Title: Pbld1 Phenazine biosynthesis-like domain-containing protein 1, Mus musculus

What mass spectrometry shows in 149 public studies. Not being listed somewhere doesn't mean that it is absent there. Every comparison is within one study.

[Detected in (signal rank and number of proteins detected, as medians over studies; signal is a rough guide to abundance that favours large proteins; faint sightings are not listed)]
- liver: #380 of 4500 (95 studies, middle half 280 to 590)
- kidney: #460 of 4600 (25 studies, middle half 340 to 680)
- pancreas: #660 of 7400 (2 studies, 500 to 820)
- kidney cortex: #400 of 1700 (2 studies, 380 to 420)
- primary hepatocytes: #720 of 4900 (2 studies, 510 to 930)
- kidney (Mus musculus with Mouse kidney parvovirus): #570 of 2100 (1 study)
- blood plasma (Mus musculus with Candida albicans): #290 of 450 (1 study)
- kidney tubules: #1100 of 6100 (2 studies, 740 to 1500)
- abscess interface (Mus musculus with Staphylococcus aureus): #690 of 2200 (1 study)
- hepatocytes: #940 of 3900 (5 studies, 230 to 970)
- lens fiber cells: #740 of 2300 (1 study)
- urine: #1000 of 2000 (1 study)
- muscle: #1300 of 3500 (1 study)
- glomerulus: #1500 of 4100 (4 studies, 780 to 3200)
- kidney abscess (Mus musculus with Staphylococcus aureus): #1100 of 2100 (1 study)
- intestine: #1600 of 3600 (2 studies, 1200 to 2000)
- kidney glomerulus: #3500 of 8800 (1 study)
- subcutaneous adipose tissue: #3600 of 8700 (1 study)
- heart: #2900 of 5100 (2 studies, 1900 to 3800)
- brown adipose tissue: #3200 of 6100 (3 studies, 3100 to 4600)
- pancreatic epithelial cells: #3100 of 5400 (1 study)
- visceral adipose tissue: #4100 of 8700 (1 study)
- quadriceps muscle: #2800 of 4000 (1 study)
- astrocytes: #3500 of 6100 (1 study)
- stomach: #4100 of 7400 (2 studies, 3600 to 4600)
- large intestine: #4100 of 7300 (1 study)
- liver sinusoidal endothelial cells: #3900 of 6500 (1 study)
- jejunum: #4200 of 7600 (2 studies, 1800 to 6700)
- glomeruli: #4900 of 9700 (1 study)

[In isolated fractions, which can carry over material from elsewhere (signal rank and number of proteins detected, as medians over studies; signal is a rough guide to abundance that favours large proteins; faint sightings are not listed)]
- liver, cytoplasm: #170 of 6600 (1 study)
- liver, extracellular vesicles: #110 of 1400 (1 study)
- liver, post-nuclear supernatant: #200 of 3800 (1 study)
- liver, membranes: #230 of 3500 (1 study)
- hepatocytes, culture medium: #200 of 1400 (1 study)
- primary hepatocytes, culture medium: #460 of 2900 (1 study)
- liver, mitochondria: #580 of 2600 (2 studies, 490 to 680)
- liver, nuclear extract: #1900 of 6500 (1 study)

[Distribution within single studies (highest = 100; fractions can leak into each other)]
- liver 100, kidney 71, brain 18
- kidney 100
- liver 100, kidney 50, brain 10
- kidney 100, liver 69, stomach 5, large intestine 5

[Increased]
- 5 days after Trypanosoma brucei brucei infection vs before infection, in haptoglobin-knockout mice, in blood plasma of haptoglobin-knockout mice: quantified only in Hp-/-, infected (n=4)
- 4 weeks vs 1 week of age, in kidney of C57BL/6J mice: 5.2× (n=10)
- NPLC0393 vs no NPLC0393, both with CCl4, in liver of male C57BL/6 mice: 1.3× (n=3)
- 4 weeks vs 1 week of age, in liver of C57BL/6J mice: 1.8× (n=10)
- dietary restriction vs ad libitum feeding, in small intestinal crypts of young mice: 1.7× (n=4)

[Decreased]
- unilateral ureteral obstruction vs sham operation, in kidney of adult mice: 64× (n=5)
- liver-specific Uox knockout vs control, in kidney of mice with hepatocyte-specific Uox deletion and control mice: 1.6× (n=6)
- DEN-induced tumor vs saline-treated liver, in mitochondria isolated from liver of adult C3H/HeJ mice: 2.8× (n=8)
- DEN-induced tumor vs nontumor tissue of DEN-treated mice, in mitochondria isolated from liver of adult C3H/HeJ mice: 2.8× (n=9)
- SEKI melanoma xenograft cachexia vs tumour-free controls, females, in liver of BALB/c nude mice: 1.4× (n=2)
- SEKI melanoma xenograft cachexia vs tumour-free controls, males, in liver of BALB/c nude mice: 1.4× (n=2)
- CCl4 vs olive oil control, in liver of male C57BL/6 mice: 1.7× (n=3)
- MYC-driven hepatocellular carcinoma (MYC on) vs normal liver (MYC off), in liver of LAP-tTA/tetO-MYC mice: 3.4× (n=9)
- hepatocyte Tsc1 knockout with RagA GTP vs wild type, in livers of adult female mice after 24 h fasting: 1.4× (n=4)
- liver-specific Lonp1 knockout vs wild type, in liver of mice: 2.4× (n=3)
- hepatocyte-specific Atg7 knockout vs control, in cytoplasmic fraction of livers from 3-month-old C57BL/6 mice: 1.9×
- long-acting glucagon analogue vs vehicle, chow diet, in liver of mice: 1.5× (n=4)
- treated vs untreated, in proximal colon of mice: 1.6× (n=8)

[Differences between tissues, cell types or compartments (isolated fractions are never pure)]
- abscess interface vs cortex, 10 days post infection, in Mus musculus: quantified only in Cortex 10 dpi (n=2)
- distal vs proximal colon epithelium, in Mus musculus: 1.8× lower (n=4)
- kidney vs brain, in Mus musculus: 3.9× higher (n=2)
- kidney vs brain, in Mus musculus: 5.1× higher (n=2)
- kidney vs liver, ZT10, in Mus musculus nuclear extract: 2.3× lower (n=3)
- abscess vs cortex, 4 days post infection, in Mus musculus: 3.7× lower (n=3)
- abscess vs cortex, 10 days post infection, in Mus musculus: quantified only in Cortex 10 dpi (n=2)
- Lgr5-high cells vs Lgr5-low cells, in Mus musculus: 1.5× lower (n=12)
- liver vs brain, in Mus musculus: 5.6× higher (n=2)
- liver vs brain, in Mus musculus: 10× higher (n=2)
- lung vs kidney, in Mus musculus: quantified only in kidney (n=3)
- lung vs liver, in Mus musculus membranes: quantified only in Liver untreated (n=3)
- lung vs liver, ZT7, in Mus musculus nuclear extract: quantified only in Liver ZT7 (n=3)
- lung vs liver, ZT10, in Mus musculus nuclear extract: quantified only in Liver ZT10 (n=3)